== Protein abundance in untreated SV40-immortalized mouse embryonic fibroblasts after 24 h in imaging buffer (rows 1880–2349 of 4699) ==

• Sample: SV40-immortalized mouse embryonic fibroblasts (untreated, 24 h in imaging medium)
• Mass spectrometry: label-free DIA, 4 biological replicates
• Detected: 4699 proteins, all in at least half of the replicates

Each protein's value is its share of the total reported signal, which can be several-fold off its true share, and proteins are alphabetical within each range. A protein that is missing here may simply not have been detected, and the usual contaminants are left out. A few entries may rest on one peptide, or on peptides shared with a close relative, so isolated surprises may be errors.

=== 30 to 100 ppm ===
gene_name,name
Abcb7,"Iron-sulfur clusters transporter ABCB7, mitochondrial"
Aco1,Cytoplasmic aconitate hydratase
Acox1,Peroxisomal acyl-coenzyme A oxidase 1
Acsl1,Long-chain-fatty-acid--CoA ligase 1
Acsl3,Fatty acid CoA ligase Acsl3
Acsl4,Long-chain-fatty-acid--CoA ligase 4
Acyp1,Acylphosphatase-1
Add1,Alpha-adducin
Adi1,Acireductone dioxygenase
Adpgk,ADP-dependent glucokinase
Akap8,A-kinase anchor protein 8
Akt2,RAC-beta serine/threonine-protein kinase
Aldh16a1,Aldehyde dehydrogenase family 16 member A1
Alg5,Dolichyl-phosphate beta-glucosyltransferase
Angptl1,Angiopoietin-related protein 1
Ankfy1,Rabankyrin-5
Ankrd17,Ankyrin repeat domain-containing protein 17
Ano6,Anoctamin-6
Ap1s1,AP-1 complex subunit sigma-1A
Ap2a1,AP-2 complex subunit alpha-1
Ap3b1,AP-3 complex subunit beta-1
Ap3m1,AP-3 complex subunit mu-1
Ap3s1,AP-3 complex subunit sigma-1
Apool,MICOS complex subunit Mic27
Aqp1,Aquaporin-1
Aqr,RNA helicase aquarius
Arglu1,Arginine and glutamate-rich protein 1
Arl2,ADP-ribosylation factor-like protein 2
Arln,Sarcoplasmic/endoplasmic reticulum calcium ATPase regulator ARLN
Armcx3,Armadillo repeat-containing X-linked protein 3
Armcx6,Protein ARMCX6
Arpin,Arpin
Ash2l,Set1/Ash2 histone methyltransferase complex subunit ASH2
Atg3,Ubiquitin-like-conjugating enzyme ATG3
Atp13a1,Endoplasmic reticulum transmembrane helix translocase
Atp1b1,Sodium/potassium-transporting ATPase subunit beta-1
Atp2b1,Plasma membrane calcium-transporting ATPase 1
Atp6v1c1,V-type proton ATPase subunit C 1
Babam2,BRISC and BRCA1-A complex member 2
Baiap2,BAR/IMD domain-containing adapter protein 2
Bcas2,Pre-mRNA-splicing factor SPF27
Bgn,Biglycan
Birc6,Dual E2 ubiquitin-conjugating enzyme/E3 ubiquitin-protein ligase BIRC6
Bles03,UPF0696 protein C11orf68 homolog
Bnip3l,BCL2/adenovirus E1B 19 kDa protein-interacting protein 3-like
Bola1,BolA-like protein 1
Bri3bp,BRI3-binding protein
Brox,BRO1 domain-containing protein BROX
Bud31,Protein BUD31 homolog
Camk1,Calcium/calmodulin-dependent protein kinase type 1
Cand2,Cullin-associated NEDD8-dissociated protein 2
Cbr1,Carbonyl reductase [NADPH] 1
Ccdc124,Coiled-coil domain-containing protein 124
Ccdc42,Coiled-coil domain-containing protein 42
Ccdc50,Coiled-coil domain-containing protein 50
Ccnk,Cyclin-K
Cd2ap,CD2-associated protein
Cd81,CD81 antigen
Cd9,CD9 antigen
Cdc123,Translation initiation factor eIF2 assembly protein
Cdc16,Cell division cycle protein 16 homolog
Cdc23,Cell division cycle protein 23 homolog
Cdk4,Cyclin-dependent kinase 4
Cep170,Centrosomal protein of 170 kDa
Cers5,Ceramide synthase 5
Cggbp1,CGG triplet repeat-binding protein 1
Chaf1b,Chromatin assembly factor 1 subunit B
Chchd4,Mitochondrial intermembrane space import and assembly protein 40
Chmp1b1/Chmp1b2,Charged multivesicular body protein 1B1
Chmp3,Charged multivesicular body protein 3
Chmp5,Charged multivesicular body protein 5
Chtop,Chromatin target of PRMT1 protein
Clip1,CAP-Gly domain-containing linker protein 1
Clns1a,Methylosome subunit pICln
Clptm1,Putative lipid scramblase CLPTM1
Clpx,"ATP-dependent clpX-like chaperone, mitochondrial"
Cnpy3,Protein canopy homolog 3
Commd1,COMM domain-containing protein 1
Commd2,COMM domain-containing protein 2
Cops7a,COP9 signalosome complex subunit 7a
Cpox,"Oxygen-dependent coproporphyrinogen-III oxidase, mitochondrial"
Cps1,"Carbamoyl-phosphate synthase [ammonia], mitochondrial"
Creb1,Cyclic AMP-responsive element-binding protein 1
Csk,Tyrosine-protein kinase CSK
Cst3,Cystatin-C
Cul2,Cullin-2
Cul3,Cullin-3
Cul5,Cullin-5
Cwc22,Pre-mRNA-splicing factor CWC22 homolog
Cyb5r1,NADH-cytochrome b5 reductase 1
Cyp20a1,Cytochrome P450 20A1
Dap3,Small ribosomal subunit protein mS29
Dctn4,Dynactin subunit 4
Dcun1d1,DCN1-like protein 1
Ddr2,Discoidin domain-containing receptor 2
Ddx20,Probable ATP-dependent RNA helicase DDX20
Ddx27,Probable ATP-dependent RNA helicase DDX27
Degs1,Sphingolipid delta(4)-desaturase DES1
Dhrs1,Dehydrogenase/reductase SDR family member 1
Dnaaf5,Dynein axonemal assembly factor 5
Dnajb4,DnaJ homolog subfamily B member 4
Dnajb6,DnaJ homolog subfamily B member 6
Dnajc10,DnaJ homolog subfamily C member 10
Dnajc2,DnaJ homolog subfamily C member 2
Dock7,Dedicator of cytokinesis protein 7
Dohh,Deoxyhypusine hydroxylase
Dpm3,Dolichol-phosphate mannosyltransferase subunit 3
Drap1,Dr1-associated corepressor
Dynlt1,Dynein light chain Tctex-type 1
Ebna1bp2,Probable rRNA-processing protein EBP2
Ebp,"3-beta-hydroxysteroid-Delta(8),Delta(7)-isomerase"
Eef1e1,Eukaryotic translation elongation factor 1 epsilon-1
Eif2b1,Translation initiation factor eIF2B subunit alpha
Eif4a2,Eukaryotic initiation factor 4A-II
Elac2,Zinc phosphodiesterase ELAC protein 2
Elp3,Elongator complex protein 3
Emc7,Endoplasmic reticulum membrane protein complex subunit 7
Emg1,Ribosomal RNA small subunit methyltransferase NEP1
Eny2,Transcription and mRNA export factor ENY2
Epm2aip1,EPM2A-interacting protein 1
Eps15,Epidermal growth factor receptor substrate 15
Eps15l1,Epidermal growth factor receptor substrate 15-like 1
Etfdh,"Electron transfer flavoprotein-ubiquinone oxidoreductase, mitochondrial"
Exosc6,Exosome complex component MTR3
Exosc9,Exosome complex component RRP45
Faf1,FAS-associated factor 1
Faf2,FAS-associated factor 2
Fam20c,Extracellular serine/threonine protein kinase FAM20C
Fdxr,"NADPH:adrenodoxin oxidoreductase, mitochondrial"
Fer,Tyrosine-protein kinase Fer
Fhl1,Four and a half LIM domains protein 1
Fhl2,Four and a half LIM domains protein 2
Fkbp11,Peptidyl-prolyl cis-trans isomerase FKBP11
Fkbp8,Peptidyl-prolyl cis-trans isomerase FKBP8
Fmr1,Fragile X messenger ribonucleoprotein 1
Focad,Focadhesin
Ftsj3,pre-rRNA 2'-O-ribose RNA methyltransferase FTSJ3
Fxn,"Frataxin, mitochondrial"
Fyn,Tyrosine-protein kinase Fyn
Gabpa,GA-binding protein alpha chain
Galk2,N-acetylgalactosamine kinase
Gatad2a,Transcriptional repressor p66 alpha
Gatad2b,Transcriptional repressor p66-beta
Gclc,Glutamate--cysteine ligase catalytic subunit
Gcsh,"Glycine cleavage system H protein, mitochondrial"
Get4,Golgi to ER traffic protein 4 homolog
Glrx,Glutaredoxin-1
Gmppb,Mannose-1-phosphate guanylyltransferase catalytic subunit beta
Gmpr2,GMP reductase 2
Gnb2,Guanine nucleotide-binding protein G(I)/G(S)/G(T) subunit beta-2
Gng5,Guanine nucleotide-binding protein G(I)/G(S)/G(O) subunit gamma-5
Gnpda1,Glucosamine-6-phosphate deaminase 1
Golt1b,Vesicle transport protein GOT1B
Gpx1,Glutathione peroxidase 1
Grb2,Growth factor receptor-bound protein 2
Grwd1,Glutamate-rich WD repeat-containing protein 1
Gsdme,Gasdermin-E
Gstm5,Glutathione S-transferase Mu 5
Gtf2a1,Transcription initiation factor IIA subunit 1
Gtf2b,Transcription initiation factor IIB
Gtf2e1,General transcription factor IIE subunit 1
H2-D1,"H-2 class I histocompatibility antigen, D-B alpha chain"
H6pd,GDH/6PGL endoplasmic bifunctional protein
Hacd3,Very-long-chain (3R)-3-hydroxyacyl-CoA dehydratase 3
Hdac6,Protein deacetylase HDAC6
Hells,Lymphocyte-specific helicase
Hexb,Beta-hexosaminidase subunit beta
Hgs,Hepatocyte growth factor-regulated tyrosine kinase substrate
Hmgcs1,"Hydroxymethylglutaryl-CoA synthase, cytoplasmic"
Hmgn3,High mobility group nucleosome-binding domain-containing protein 3
Hmgn5,High mobility group nucleosome-binding domain-containing protein 5
Hnrnpul1,Heterogeneous nuclear ribonucleoprotein U-like protein 1
Hs1bp3,HCLS1-binding protein 3
Hs2st1,Heparan sulfate 2-O-sulfotransferase 1
Hsbp1,Heat shock factor-binding protein 1
Hspb8,Heat shock protein beta-8
Hspg2,Basement membrane-specific heparan sulfate proteoglycan core protein
Ifitm3,Interferon-induced transmembrane protein 3
Inf2,Inverted formin-2
Ints4,Integrator complex subunit 4
Iws1,Protein IWS1 homolog
Jagn1,Protein jagunal homolog 1
Katnb1,Katanin p80 WD40 repeat-containing subunit B1
Kctd5,BTB/POZ domain-containing protein KCTD5
Kif4,Chromosome-associated kinesin KIF4
Klc1,Kinesin light chain 1
Klc2,Kinesin light chain 2
Kpna1,Importin subunit alpha-5
Kpna6,Importin subunit alpha-7
Krtcap2,Dolichyl-diphosphooligosaccharide--protein glycosyltransferase subunit KCP2
Ktn1,Kinectin
Lamtor1,Ragulator complex protein LAMTOR1
Lamtor3,Ragulator complex protein LAMTOR3
Lamtor5,Ragulator complex protein LAMTOR5
Lancl1,Glutathione S-transferase LANCL1
Larp4b,La-related protein 4B
Lgmn,Legumain
Lingo3,Leucine-rich repeat and immunoglobulin-like domain-containing nogo receptor-interacting protein 3
Lpcat1,Lysophosphatidylcholine acyltransferase 1
Lrrc40,Leucine-rich repeat-containing protein 40
Lrrc58,Leucine-rich repeat-containing protein 58
Lsm14a,Protein LSM14 homolog A
Lsm7,U6 snRNA-associated Sm-like protein LSm7
Ltbp2,Latent-transforming growth factor beta-binding protein 2
Luc7l3,Luc7-like protein 3
Lypla1,Acyl-protein thioesterase 1
M6pr,Cation-dependent mannose-6-phosphate receptor
Mad1l1,Mitotic spindle assembly checkpoint protein MAD1
Map2k2,Dual specificity mitogen-activated protein kinase kinase 2
Map3k20,Mitogen-activated protein kinase kinase kinase 20
Map6,Microtubule-associated protein 6
Map7d1,MAP7 domain-containing protein 1
Mbnl2,Muscleblind-like protein 2
Mccc1,"Methylcrotonoyl-CoA carboxylase subunit alpha, mitochondrial"
Mccc2,"Methylcrotonoyl-CoA carboxylase beta chain, mitochondrial"
Mcu,"Calcium uniporter protein, mitochondrial"
Med19,Mediator of RNA polymerase II transcription subunit 19
Mepce,7SK snRNA methylphosphate capping enzyme
Mfsd10,Major facilitator superfamily domain-containing protein 10
Mia2,Melanoma inhibitory activity protein 2
Mmp14,Matrix metalloproteinase-14
Mmp2,72 kDa type IV collagenase
Mob4,MOB-like protein phocein
Mov10,Putative helicase MOV-10
Mrpl14,Large ribosomal subunit protein uL14m
Mrpl16,Large ribosomal subunit protein uL16m
Mrpl37,Large ribosomal subunit protein mL37
Mrpl45,Large ribosomal subunit protein mL45
Mrps10,Small ribosomal subunit protein uS10m
Mrps17,Small ribosomal subunit protein uS17m
Mrps23,Small ribosomal subunit protein mS23
Mrps27,Small ribosomal subunit protein mS27
Mrps28,Small ribosomal subunit protein bS1m
Mrps6,Small ribosomal subunit protein bS6m
Msto1,Protein misato homolog 1
Mtarc2,Mitochondrial amidoxime reducing component 2
Mtatp8,ATP synthase F(0) complex subunit 8
Mtch1,Mitochondrial carrier homolog 1
Mtx2,Metaxin-2
Mycbp,c-Myc-binding protein
Myh11,Myosin-11
Naa20,N-alpha-acetyltransferase 20
Ncbp2,Nuclear cap-binding protein subunit 2
Ncbp3,Nuclear cap-binding protein subunit 3
Nckap1,Nck-associated protein 1
Ndc1,Nucleoporin NDC1
Ndrg3,Protein NDRG3
Ndufa12,NADH dehydrogenase [ubiquinone] 1 alpha subcomplex subunit 12
Ndufa2,NADH dehydrogenase [ubiquinone] 1 alpha subcomplex subunit 2
Ndufa5,NADH dehydrogenase [ubiquinone] 1 alpha subcomplex subunit 5
Ndufa8,NADH dehydrogenase [ubiquinone] 1 alpha subcomplex subunit 8
Ndufb4,NADH dehydrogenase [ubiquinone] 1 beta subcomplex subunit 4
Ndufb6,NADH dehydrogenase [ubiquinone] 1 beta subcomplex subunit 6
Ndufb8,"NADH dehydrogenase [ubiquinone] 1 beta subcomplex subunit 8, mitochondrial"
Ndufs4,"NADH dehydrogenase [ubiquinone] iron-sulfur protein 4, mitochondrial"
Necap1,Adaptin ear-binding coat-associated protein 1
Necap2,Adaptin ear-binding coat-associated protein 2
Nemf,Ribosome quality control complex subunit NEMF
Nenf,Neudesin
Nfkb2,Nuclear factor NF-kappa-B p100 subunit
Nfyb,Nuclear transcription factor Y subunit beta
Nipsnap2,Protein NipSnap homolog 2
Nktr,NK-tumor recognition protein
Nol9,Polynucleotide 5'-hydroxyl-kinase NOL9
Nop16,Nucleolar protein 16
Nop9,Nucleolar protein 9
Nphs1,Nephrin
Nploc4,Nuclear protein localization protein 4 homolog
Npm3,Nucleoplasmin-3
Nptn,Neuroplastin
Nrp2,Neuropilin-2
Nsmaf,Protein FAN
Nudcd1,NudC domain-containing protein 1
Nufip2,FMR1-interacting protein NUFIP2
Nup107,Nuclear pore complex protein Nup107
Ogt,UDP-N-acetylglucosamine--peptide N-acetylglucosaminyltransferase 110 kDa subunit
Paf1,RNA polymerase II-associated factor 1 homolog
Pakap,PALM2-AKAP2 fusion protein
Palm,Paralemmin-1
Pam16,Mitochondrial import inner membrane translocase subunit TIM16
Pcolce,Procollagen C-endopeptidase enhancer 1
Pdcd4,Programmed cell death protein 4
Pds5a,Sister chromatid cohesion protein PDS5 homolog A
Pfdn5,Prefoldin subunit 5
Pgam5,"Serine/threonine-protein phosphatase PGAM5, mitochondrial"
Pgk2,Phosphoglycerate kinase 2
Pgm1,Phosphoglucomutase-1
Pgm3,Phosphoacetylglucosamine mutase
Phox2b,Paired mesoderm homeobox protein 2B
Phpt1,14 kDa phosphohistidine phosphatase
Pigs,GPI-anchor transamidase component PIGS
Pikfyve,1-phosphatidylinositol 3-phosphate 5-kinase
Pkn2,Serine/threonine-protein kinase N2
Plch1,"1-phosphatidylinositol 4,5-bisphosphate phosphodiesterase eta-1"
Plgrkt,Plasminogen receptor (KT)
Plxnb2,Plexin-B2
Pmm1,Phosphomannomutase 1
Pmvk,Phosphomevalonate kinase
Poglut2,Protein O-glucosyltransferase 2
Poldip2,Polymerase delta-interacting protein 2
Poldip3,Polymerase delta-interacting protein 3
Polr1c,DNA-directed RNA polymerases I and III subunit RPAC1
Polr2b,DNA-directed RNA polymerase II subunit RPB2
Polr2c,DNA-directed RNA polymerase II subunit RPB3
Polr2h,"DNA-directed RNA polymerases I, II, and III subunit RPABC3"
Pom121,Nuclear envelope pore membrane protein POM 121
Pon2,Serum paraoxonase/arylesterase 2
Ppan,Suppressor of SWI4 1 homolog
Ppig,Peptidyl-prolyl cis-trans isomerase G
Ppm1g,Protein phosphatase 1G
Ppme1,Protein phosphatase methylesterase 1
Ppp1r8,Nuclear inhibitor of protein phosphatase 1
Ppp2r5c,Serine/threonine-protein phosphatase 2A 56 kDa regulatory subunit gamma isoform
Ppp2r5e,Serine/threonine-protein phosphatase 2A 56 kDa regulatory subunit epsilon isoform
Ppp3r1,Calcineurin subunit B type 1
Ppp4c,Serine/threonine-protein phosphatase 4 catalytic subunit
Ppp4r3a,Serine/threonine-protein phosphatase 4 regulatory subunit 3A
Ppp6c,Serine/threonine-protein phosphatase 6 catalytic subunit
Ppp6r3,Serine/threonine-protein phosphatase 6 regulatory subunit 3
Ppt1,Palmitoyl-protein thioesterase 1
Prim1,DNA primase small subunit
Prkaa1,5'-AMP-activated protein kinase catalytic subunit alpha-1
Prkar2a,cAMP-dependent protein kinase type II-alpha regulatory subunit
Prkcd,Protein kinase C delta type
Prpf38a,Pre-mRNA-splicing factor 38A
Psmb8,Proteasome subunit beta type-8
Psmd10,26S proteasome non-ATPase regulatory subunit 10
Ptbp3,Polypyrimidine tract-binding protein 3
Ptcd3,Small ribosomal subunit protein mS39
Pter,N-acetyltaurine hydrolase
Ptges2,Prostaglandin E synthase 2
Ptgr1,Prostaglandin reductase 1
Ptpn9,Tyrosine-protein phosphatase non-receptor type 9
Pwp2,Periodic tryptophan protein 2 homolog
Pygl,"Glycogen phosphorylase, liver form"
Pygm,"Glycogen phosphorylase, muscle form"
Pym1,Partner of Y14 and mago
Q3TQI7,Splicing factor C9orf78 homolog
Rab22a,Ras-related protein Rab-22A
Rab23,Ras-related protein Rab-23
Rab35,Ras-related protein Rab-35
Rab3gap2,Rab3 GTPase-activating protein non-catalytic subunit
Rab5b,Ras-related protein Rab-5B
Rab9a,Ras-related protein Rab-9A
Rabgap1,Rab GTPase-activating protein 1
Racgap1,Rac GTPase-activating protein 1
Rad50,DNA repair protein RAD50
Raver1,Ribonucleoprotein PTB-binding 1
Rbfox2,RNA binding protein fox-1 homolog 2
Rbm10,RNA-binding protein 10
Rbm12,RNA-binding protein 12
Rbm19,Probable RNA-binding protein 19
Rbms2,"RNA-binding motif, single-stranded-interacting protein 2"
Rcl1,RNA 3'-terminal phosphate cyclase-like protein
Rdh11,Retinol dehydrogenase 11
Reps1,RalBP1-associated Eps domain-containing protein 1
Rhog,Rho-related GTP-binding protein RhoG
Rnaseh2a,Ribonuclease H2 subunit A
Rnaseh2c,Ribonuclease H2 subunit C
Rnmt,mRNA cap guanine-N(7) methyltransferase
RO60,RNA-binding protein Ro60
Rock2,Rho-associated protein kinase 2
Rpia,Ribose-5-phosphate isomerase
Rpl7l1,Large ribosomal subunit protein uL30-like 1
Rpp30,Ribonuclease P protein subunit p30
Rrm1,Ribonucleoside-diphosphate reductase large subunit
Runx2,Runt-related transcription factor 2
Rwdd1,RWD domain-containing protein 1
Rwdd4,RWD domain-containing protein 4
Ryr3,Ryanodine receptor 3
Sar1b,Small COPII coat GTPase SAR1B
Sart1,U4/U6.U5 tri-snRNP-associated protein 1
Scamp3,Secretory carrier-associated membrane protein 3
Scarb2,Lysosome membrane protein 2
Scyl1,N-terminal kinase-like protein
Sdhc,"Succinate dehydrogenase cytochrome b560 subunit, mitochondrial"
Sec62,Translocation protein SEC62
Selenof,Selenoprotein F
Selenot,Thioredoxin reductase-like selenoprotein T
Sh3pxd2b,SH3 and PX domain-containing protein 2B
Shmt1,"Serine hydroxymethyltransferase, cytosolic"
Shoc2,Leucine-rich repeat protein SHOC-2
Shroom3,Protein Shroom3
Sigmar1,Sigma non-opioid intracellular receptor 1
Sirt2,NAD-dependent protein deacetylase sirtuin-2
Skic8,Superkiller complex protein 8
Slc12a4,Solute carrier family 12 member 4
Slc1a4,Neutral amino acid transporter A
Slc1a5,Neutral amino acid transporter B(0)
Slc25a22,Mitochondrial glutamate carrier 1
Slc30a7,Zinc transporter 7
Slirp,"SRA stem-loop-interacting RNA-binding protein, mitochondrial"
Slk,STE20-like serine/threonine-protein kinase
Smarcb1,SWI/SNF-related matrix-associated actin-dependent regulator of chromatin subfamily B member 1
Smarce1,SWI/SNF-related matrix-associated actin-dependent regulator of chromatin subfamily E member 1
Smg1,Serine/threonine-protein kinase SMG1
Smpd4,Sphingomyelin phosphodiesterase 4
Snap47,Synaptosomal-associated protein 47
Snx27,Sorting nexin-27
Snx7,Sorting nexin-7
Srek1,Splicing regulatory glutamine/lysine-rich protein 1
Srp9,Signal recognition particle 9 kDa protein
Srpk1,SRSF protein kinase 1
Srpk2,SRSF protein kinase 2
Srpra,Signal recognition particle receptor subunit alpha
Srsf10,Serine/arginine-rich splicing factor 10
Ssu72,RNA polymerase II subunit A C-terminal domain phosphatase SSU72
Stag2,Cohesin subunit SA-2
Surf6,Surfeit locus protein 6
Swi5,DNA repair protein SWI5 homolog
Sympk,Symplekin
Syne3,Nesprin-3
Tbcb,Tubulin-folding cofactor B
Tbl2,Transducin beta-like protein 2
Tbl3,Transducin beta-like protein 3
Tfam,"Transcription factor A, mitochondrial"
Them6,Protein THEM6
Tjp1,Tight junction protein 1
Tmbim6,Bax inhibitor 1
Tmem11,"Transmembrane protein 11, mitochondrial"
Tmem126a,Transmembrane protein 126A
Tmem14c,Transmembrane protein 14C
Tmem167a,Protein kish-A
Tnip1,TNFAIP3-interacting protein 1
Tns3,Tensin-3
Tom1,Target of Myb1 membrane trafficking protein
Tor1a,Torsin-1A
Trip10,Cdc42-interacting protein 4
Trir,Telomerase RNA component interacting RNase
Trmt1,tRNA (guanine(26)-N(2))-dimethyltransferase
Trmt112,Multifunctional methyltransferase subunit TRM112-like protein
Trnt1,"CCA tRNA nucleotidyltransferase 1, mitochondrial"
Tsc22d1,TSC22 domain family protein 1
Tsfm,"Elongation factor Ts, mitochondrial"
Tspan6,Tetraspanin-6
Tsr2,Pre-rRNA-processing protein TSR2 homolog
Ttc1,Tetratricopeptide repeat protein 1
Tyms,Thymidylate synthase
Ube2d1,Ubiquitin-conjugating enzyme E2 D1
Ube2r2,Ubiquitin-conjugating enzyme E2 R2
Ube2z,Ubiquitin-conjugating enzyme E2 Z
Ube3c,Ubiquitin-protein ligase E3C
Ubl4a,Ubiquitin-like protein 4A
Ubqln4,Ubiquilin-4
Ubr5,E3 ubiquitin-protein ligase UBR5
Ubtf,Nucleolar transcription factor 1
Uhrf1,E3 ubiquitin-protein ligase UHRF1
Unc119b,Protein unc-119 homolog B
Uqcrh,"Cytochrome b-c1 complex subunit 6, mitochondrial"
Urod,Uroporphyrinogen decarboxylase
Usp24,Ubiquitin carboxyl-terminal hydrolase 24
Vasp,Vasodilator-stimulated phosphoprotein
Vkorc1l1,Vitamin K epoxide reductase complex subunit 1-like protein 1
Vmp1,Vacuole membrane protein 1
Vps52,Vacuolar protein sorting-associated protein 52 homolog
Vta1,Vacuolar protein sorting-associated protein VTA1 homolog
Washc1,WASH complex subunit 1
Wbp11,WW domain-binding protein 11
Wdhd1,WD repeat and HMG-box DNA-binding protein 1
Wdr3,WD repeat-containing protein 3
Wdr46,WD repeat-containing protein 46
Xpo7,Exportin-7
Yap1,Transcriptional coactivator YAP1
Zc2hc1a,Zinc finger C2HC domain-containing protein 1A
Zc3hav1,Zinc finger CCCH-type antiviral protein 1
Zcchc8,Zinc finger CCHC domain-containing protein 8
Zfr,Zinc finger RNA-binding protein
Zmiz1,Zinc finger MIZ domain-containing protein 1
Zmpste24,CAAX prenyl protease 1 homolog
Znf622,Cytoplasmic 60S subunit biogenesis factor ZNF622